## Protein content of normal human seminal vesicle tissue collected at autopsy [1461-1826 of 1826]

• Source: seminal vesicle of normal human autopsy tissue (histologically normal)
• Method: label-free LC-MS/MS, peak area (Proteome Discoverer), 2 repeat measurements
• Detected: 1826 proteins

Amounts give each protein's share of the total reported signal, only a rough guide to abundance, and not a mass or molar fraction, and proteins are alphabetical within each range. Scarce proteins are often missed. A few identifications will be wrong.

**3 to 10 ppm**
symbol	protein_name
AAK1	AP2-associated protein kinase 1
ACP1	Low molecular weight phosphotyrosine protein phosphatase
ADAM10	Disintegrin and metalloproteinase domain-containing protein 10
ADSS2	Adenylosuccinate synthetase isozyme 2
AFG3L2	Mitochondrial inner membrane m-AAA protease component AFG3L2
AGRN	Agrin
ANP32B	Acidic leucine-rich nuclear phosphoprotein 32 family member B
ANXA7	Annexin A7
ARCN1	Coatomer subunit delta
ARF6	ADP-ribosylation factor 6
ARHGEF37	Rho guanine nucleotide exchange factor 37
ARIH1	E3 ubiquitin-protein ligase ARIH1
ARL1	ADP-ribosylation factor-like protein 1
ATE1	Arginyl-tRNA--protein transferase 1
ATP5MG	ATP synthase F(0) complex subunit g, mitochondrial
ATP6V1C1	V-type proton ATPase subunit C 1
ATRN	Attractin
BAG3	BAG family molecular chaperone regulator 3
BIN2	Bridging integrator 2
BLM	RecQ-like DNA helicase BLM
BPNT1	3'(2'),5'-bisphosphate nucleotidase 1
BUB3	Mitotic checkpoint protein BUB3
BZW2	eIF5-mimic protein 1
C11orf68	UPF0696 protein C11orf68
C1QA	Complement C1q subcomponent subunit A
C2orf72	Uncharacterized protein C2orf72
CAB39L	Calcium-binding protein 39-like
CADM4	Cell adhesion molecule 4
CARS1	Cysteine--tRNA ligase, cytoplasmic
CBX1	Chromobox protein homolog 1
CCAR1	Cell division cycle and apoptosis regulator protein 1
CCAR2	Cell cycle and apoptosis regulator protein 2
CD14	Monocyte differentiation antigen CD14
CD163	Scavenger receptor cysteine-rich type 1 protein M130
CD99	CD99 antigen
CDH13	Cadherin-13
CDK1	Cyclin-dependent kinase 1
CDK14	Cyclin-dependent kinase 14
CDK15	Cyclin-dependent kinase 15
CDK17	Cyclin-dependent kinase 17
CDK18	Cyclin-dependent kinase 18
CDK2	Cyclin-dependent kinase 2
CDK4	Cyclin-dependent kinase 4
CDK5	Cyclin-dependent kinase 5
CDK6	Cyclin-dependent kinase 6
CDK9	Cyclin-dependent kinase 9
CLIP1	CAP-Gly domain-containing linker protein 1
CNBP	CCHC-type zinc finger nucleic acid binding protein
COL15A1	Collagen alpha-1(XV) chain
COPB1	Coatomer subunit beta
COPG2	Coatomer subunit gamma-2
COPS5	COP9 signalosome complex subunit 5
COPS7B	COP9 signalosome complex subunit 7b
COPS8	COP9 signalosome complex subunit 8
COX20	Cytochrome c oxidase assembly protein COX20, mitochondrial
CPB2	Carboxypeptidase B2
CSE1L	Exportin-2
CST6	Cystatin-M
CTNNA2	Catenin alpha-2
CTPS1	CTP synthase 1
CTSF	Cathepsin F
CTSL	Procathepsin L
CUL2	Cullin-2
CUL3	Cullin-3
CUL5	Cullin-5
CYB5B	Cytochrome b5 type B
CYB5R1	NADH-cytochrome b5 reductase 1
CYFIP2	Cytoplasmic FMR1-interacting protein 2
CYP4F2	Cytochrome P450 4F2
CYP4F3	Cytochrome P450 4F3
CYRIB	CYFIP-related Rac1 interactor B
DBI	Acyl-CoA-binding protein
DBN1	Drebrin
DCTN4	Dynactin subunit 4
DEK	Protein DEK
DHRS11	Dehydrogenase/reductase SDR family member 11
DHRS4	Dehydrogenase/reductase SDR family member 4
DIABLO	Diablo IAP-binding mitochondrial protein
DTNA	Dystrobrevin alpha
DTNB	Dystrobrevin beta
DYNC1LI2	Cytoplasmic dynein 1 light intermediate chain 2
ECHDC3	Enoyl-CoA hydratase domain-containing protein 3, mitochondrial
EEA1	Early endosome antigen 1
EIF2S1	Eukaryotic translation initiation factor 2 subunit 1
EIF4G1	Eukaryotic translation initiation factor 4 gamma 1
EIF4G3	Eukaryotic translation initiation factor 4 gamma 3
EIF5	Eukaryotic translation initiation factor 5
ENAH	Protein enabled homolog
ENTPD1	Ectonucleoside triphosphate diphosphohydrolase 1
EOGT	EGF domain-specific O-linked N-acetylglucosamine transferase
EPB41	Protein 4.1
EPCAM	Epithelial cell adhesion molecule
EPS15L1	Epidermal growth factor receptor substrate 15-like 1
ERGIC1	Endoplasmic reticulum-Golgi intermediate compartment protein 1
ETF1	Eukaryotic peptide chain release factor subunit 1
ETHE1	Persulfide dioxygenase ETHE1, mitochondrial
F13B	Coagulation factor XIII B chain
FAF1	FAS-associated factor 1
FAHD2A	Oxaloacetate tautomerase FAHD2A, mitochondrial
FAM120A	Constitutive coactivator of PPAR-gamma-like protein 1
FAM98B	Protein FAM98B
FARSB	Phenylalanine--tRNA ligase beta subunit
FBL	rRNA 2'-O-methyltransferase fibrillarin
FBLL1	RNA 2'-O-methyltransferase FBLL1
FCGRT	IgG receptor FcRn large subunit p51
FETUB	Fetuin-B
FGFR3	Fibroblast growth factor receptor 3
FGFR4	Fibroblast growth factor receptor 4
FGR	Tyrosine-protein kinase Fgr
FKBP3	Peptidyl-prolyl cis-trans isomerase FKBP3
FN3KRP	Ketosamine-3-kinase
FYN	Tyrosine-protein kinase Fyn
GARS1	Glycine--tRNA ligase
GBE1	1,4-alpha-glucan-branching enzyme
GLTP	Glycolipid transfer protein
GOSR2	Golgi SNAP receptor complex member 2
GPC4	Glypican-4
GPC6	Glypican-6
GPRIN1	G protein-regulated inducer of neurite outgrowth 1
GSTK1	Glutathione S-transferase kappa 1
H1-10	Histone H1.10
HCK	Tyrosine-protein kinase HCK
HDAC1	Histone deacetylase 1
HDAC2	Histone deacetylase 2
HM13	Signal peptide peptidase
HOPX	Homeodomain-only protein
HSPB8	Heat shock protein beta-8
HUWE1	E3 ubiquitin-protein ligase HUWE1
IARS1	Isoleucine--tRNA ligase, cytoplasmic
IGHV3-72	Immunoglobulin heavy variable 3-72
IGHV3-9	Immunoglobulin heavy variable 3-9
IGHV4-4	Immunoglobulin heavy variable 4-4
IGHV4-59	Immunoglobulin heavy variable 4-59
IGHV5-10-1	Immunoglobulin heavy variable 5-10-1
IGHV5-51	Immunoglobulin heavy variable 5-51
IGKV1-6	Immunoglobulin kappa variable 1-6
IGLV1-47	Immunoglobulin lambda variable 1-47
IGLV1-51	Immunoglobulin lambda variable 1-51
INMT	Indolethylamine N-methyltransferase
IQGAP2	Ras GTPase-activating-like protein IQGAP2
ISLR	Immunoglobulin superfamily containing leucine-rich repeat protein
IST1	IST1 homolog
ITGA2	Integrin alpha-2
ITGAV	Integrin alpha-V
ITIH3	Inter-alpha-trypsin inhibitor heavy chain H3
ITIH5	Inter-alpha-trypsin inhibitor heavy chain H5
KARS1	Lysine--tRNA ligase
KCNN4	Intermediate conductance calcium-activated potassium channel protein 4
KPNA3	Importin subunit alpha-4
KRT25	Keratin, type I cytoskeletal 25
KRT34	Keratin, type I cuticular Ha4
L1CAM	Neural cell adhesion molecule L1
LAMA4	Laminin subunit alpha-4
LAMA5	Laminin subunit alpha-5
LARS1	Leucine--tRNA ligase, cytoplasmic
LCK	Tyrosine-protein kinase Lck
LCN2	Neutrophil gelatinase-associated lipocalin
LMAN2	Vesicular integral-membrane protein VIP36
LTBP2	Latent-transforming growth factor beta-binding protein 2
LYN	Tyrosine-protein kinase Lyn
LZIC	Protein LZIC
MAMDC2	MAM domain-containing protein 2
MAN2B1	Lysosomal alpha-mannosidase
MAP1S	Microtubule-associated protein 1S
MARCKSL1	MARCKS-related protein
MFAP1	Microfibrillar-associated protein 1
MFAP2	Microfibrillar-associated protein 2
MMAB	Corrinoid adenosyltransferase MMAB
MMP2	72 kDa type IV collagenase
MPDU1	Mannose-P-dolichol utilization defect 1 protein
MRI1	Methylthioribose-1-phosphate isomerase
MTCH2	Mitochondrial carrier homolog 2
MVP	Major vault protein
MXRA5	Matrix-remodeling-associated protein 5
MXRA7	Matrix-remodeling-associated protein 7
MYO19	Unconventional myosin-XIX
NAGA	Alpha-N-acetylgalactosaminidase
NAGLU	Alpha-N-acetylglucosaminidase
NARS1	Asparagine--tRNA ligase, cytoplasmic
NCKAP1	Nck-associated protein 1
NDRG1	Protein NDRG1
NDUFA6	NADH dehydrogenase [ubiquinone] 1 alpha subcomplex subunit 6
NEMP1	Nuclear envelope integral membrane protein 1
NEXN	Nexilin
NIBAN2	Protein Niban 2
NID2	Nidogen-2
NONO	Non-POU domain-containing octamer-binding protein
NPTN	Neuroplastin
NQO1	NAD(P)H dehydrogenase [quinone] 1
NSDHL	Sterol-4-alpha-carboxylate 3-dehydrogenase, decarboxylating
NT5C	5'(3')-deoxyribonucleotidase, cytosolic type
NUDT16	U8 snoRNA-decapping enzyme
NUDT5	ADP-sugar pyrophosphatase
OSBPL9	Oxysterol-binding protein-related protein 9
OXSR1	Serine/threonine-protein kinase OSR1
PA2G4	Proliferation-associated protein 2G4
PACSIN3	Protein kinase C and casein kinase substrate in neurons protein 3
PAIP1	Polyadenylate-binding protein-interacting protein 1
PAXX	Protein PAXX
PBXIP1	Pre-B-cell leukemia transcription factor-interacting protein 1
PCOLCE	Procollagen C-endopeptidase enhancer 1
PDCD10	Programmed cell death protein 10
PFDN2	Prefoldin subunit 2
PITPNA	Phosphatidylinositol transfer protein alpha isoform
PLA2G4E	Cytosolic phospholipase A2 epsilon
PLCG1	1-phosphatidylinositol 4,5-bisphosphate phosphodiesterase gamma-1
PLIN3	Perilipin-3
PPP5C	Serine/threonine-protein phosphatase 5
PRKAG1	5'-AMP-activated protein kinase subunit gamma-1
PRKAG2	5'-AMP-activated protein kinase subunit gamma-2
PRKAR2B	cAMP-dependent protein kinase type II-beta regulatory subunit
PRKDC	DNA-dependent protein kinase catalytic subunit
PSMB6	Proteasome subunit beta type-6
PSMB7	Proteasome subunit beta type-7
PSMC2	26S proteasome regulatory subunit 7
PSMC6	26S proteasome regulatory subunit 10B
PSMD1	26S proteasome non-ATPase regulatory subunit 1
PSMD13	26S proteasome non-ATPase regulatory subunit 13
PTMA	Prothymosin alpha
PUF60	Poly(U)-binding-splicing factor PUF60
PURB	Transcriptional regulator protein Pur-beta
RAB17	Ras-related protein Rab-17
RAB22A	Ras-related protein Rab-22A
RAB31	Ras-related protein Rab-31
RALY	RNA-binding protein Raly
RAP1GDS1	Rap1 GTPase-GDP dissociation stimulator 1
RBM39	RNA-binding protein 39
RECQL	ATP-dependent DNA helicase Q1
RILPL1	RILP-like protein 1
RNASE4	Ribonuclease 4
RPA3	Replication protein A 14 kDa subunit
RPIA	Ribose-5-phosphate isomerase
RPL35A	Large ribosomal subunit protein eL33
RPL37A	Large ribosomal subunit protein eL43
RPS6KA1	Ribosomal protein S6 kinase alpha-1
RPS6KA2	Ribosomal protein S6 kinase alpha-2
RPS6KA3	Ribosomal protein S6 kinase alpha-3
RTRAF	RNA transcription, translation and transport factor protein
RUVBL1	RuvB-like 1
SCAMP2	Secretory carrier-associated membrane protein 2
SERPINB1	Leukocyte elastase inhibitor
SF3B1	Splicing factor 3B subunit 1
SMAD3	Mothers against decapentaplegic homolog 3
SMAD5	Mothers against decapentaplegic homolog 5
SMOC1	SPARC-related modular calcium-binding protein 1
SND1	Staphylococcal nuclease domain-containing protein 1
SNRPD1	Small nuclear ribonucleoprotein Sm D1
SNRPD3	Small nuclear ribonucleoprotein Sm D3
SNTB2	Beta-2-syntrophin
SNU13	NHP2-like protein 1
SNX6	Sorting nexin-6
SORBS3	Vinexin
SPCS2	Signal peptidase complex subunit 2
SPCS3	Signal peptidase complex subunit 3
SRP14	Signal recognition particle 14 kDa protein
SRP72	Signal recognition particle subunit SRP72
SRSF11	Serine/arginine-rich splicing factor 11
SRSF7	Serine/arginine-rich splicing factor 7
STIL	SCL-interrupting locus protein
STK24	Serine/threonine-protein kinase 24
STK25	Serine/threonine-protein kinase 25
STK26	Serine/threonine-protein kinase 26
STT3B	Dolichyl-diphosphooligosaccharide--protein glycosyltransferase subunit STT3B
SUB1	Activated RNA polymerase II transcriptional coactivator p15
SUGT1	Protein SGT1 homolog
SUMO1P1	Small ubiquitin-related modifier 5
TBC1D13	TBC1 domain family member 13
TERF1	Telomeric repeat-binding factor 1
TFAM	Transcription factor A, mitochondrial
THYN1	Thymocyte nuclear protein 1
TIMM8A	Mitochondrial import inner membrane translocase subunit Tim8 A
TM9SF2	Transmembrane 9 superfamily member 2
TMED10	Transmembrane emp24 domain-containing protein 10
TNPO1	Transportin-1
TOMM70	Mitochondrial import receptor subunit TOM70
TSN	Translin
TSNAX	Translin-associated protein X
UGGT1	UDP-glucose:glycoprotein glucosyltransferase 1
UNC45A	Protein unc-45 homolog A
USO1	General vesicular transport factor p115
USP9X	Ubiquitin carboxyl-terminal hydrolase 9X
VAPA	Vesicle-associated membrane protein-associated protein A
VASN	Vasorin
VBP1	Prefoldin subunit 3
WFS1	Wolframin
YES1	Tyrosine-protein kinase Yes

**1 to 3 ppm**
gene	protein
AFP	Alpha-fetoprotein
AP1G1	AP-1 complex subunit gamma-1
AP3M1	AP-3 complex subunit mu-1
ASPM	Abnormal spindle-like microcephaly-associated protein
C1S	Complement C1s subcomponent
CAB39	Calcium-binding protein 39
CCN3	CCN family member 3
CD46	Membrane cofactor protein
CDS2	Phosphatidate cytidylyltransferase 2
COPE	Coatomer subunit epsilon
CTSS	Cathepsin S
CUL1	Cullin-1
CUL4A	Cullin-4A
CUL4B	Cullin-4B
DCTN3	Dynactin subunit 3
DNAJC9	DnaJ homolog subfamily C member 9
DYNC1I2	Cytoplasmic dynein 1 intermediate chain 2
EMD	Emerin
ENG	Endoglin
FAM3B	Protein FAM3B
FIRRM	FIGNL1-interacting regulator of recombination and mitosis
FKBP7	Peptidyl-prolyl cis-trans isomerase FKBP7
FNTA	Protein farnesyltransferase/geranylgeranyltransferase type-1 subunit alpha
FPGT	Fucose-1-phosphate guanylyltransferase
GM2A	Ganglioside GM2 activator
GSDME	Gasdermin-E
IGKV1-12	Immunoglobulin kappa variable 1-12
JPH2	Junctophilin-2
LRBA	Lipopolysaccharide-responsive and beige-like anchor protein
LRG1	Leucine-rich alpha-2-glycoprotein
LSR	Lipolysis-stimulated lipoprotein receptor
MELTF	Melanotransferrin
MOB2	MOB kinase activator 2
NAE1	NEDD8-activating enzyme E1 regulatory subunit
NEK7	Serine/threonine-protein kinase Nek7
NFATC2	Nuclear factor of activated T-cells, cytoplasmic 2
NINL	Ninein-like protein
NISCH	Nischarin
NQO2	Ribosyldihydronicotinamide dehydrogenase [quinone]
NUCKS1	Nuclear ubiquitous casein and cyclin-dependent kinase substrate 1
PABPN1	Polyadenylate-binding protein 2
PDE12	2',5'-phosphodiesterase 12
PDE5A	cGMP-specific 3',5'-cyclic phosphodiesterase
PLCG2	1-phosphatidylinositol 4,5-bisphosphate phosphodiesterase gamma-2
PPM1F	Protein phosphatase 1F
PRPF8	Pre-mRNA-processing-splicing factor 8
PSMD11	26S proteasome non-ATPase regulatory subunit 11
PTGR3	Prostaglandin reductase 3
PTPRA	Receptor-type tyrosine-protein phosphatase alpha
RDH11	Retinol dehydrogenase 11
REEP5	Receptor expression-enhancing protein 5
RGN	Regucalcin
RHOT2	Mitochondrial Rho GTPase 2
SDF4	45 kDa calcium-binding protein
SH3BGRL3	SH3 domain-binding glutamic acid-rich-like protein 3
SHBG	Sex hormone-binding globulin
SNRPA	U1 small nuclear ribonucleoprotein A
SNRPA1	U2 small nuclear ribonucleoprotein A'
SNRPB2	U2 small nuclear ribonucleoprotein B''
SPART	Spartin
SRM	Spermidine synthase
TCF7	Transcription factor 7
TDRD1	Tudor domain-containing protein 1
TMEM167A	Protein kish-A
TMEM245	Transmembrane protein 245
TMX1	Thioredoxin-related transmembrane protein 1
TMX2	Thioredoxin-related transmembrane protein 2
TRAV12-3	T cell receptor alpha variable 12-3
TRIM25	E3 ubiquitin/ISG15 ligase TRIM25
TRIP6	Thyroid receptor-interacting protein 6
TSPYL4	Testis-specific Y-encoded-like protein 4
UBTF	Nucleolar transcription factor 1
UTRN	Utrophin
VIP	VIP peptides
WASF2	Actin-binding protein WASF2
XPNPEP1	Xaa-Pro aminopeptidase 1
YBX1	Y-box-binding protein 1

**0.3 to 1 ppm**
gene	protein_name
AGFG1	Arf-GAP domain and FG repeat-containing protein 1
CD19	B-lymphocyte antigen CD19
TSGA10	Testis-specific gene 10 protein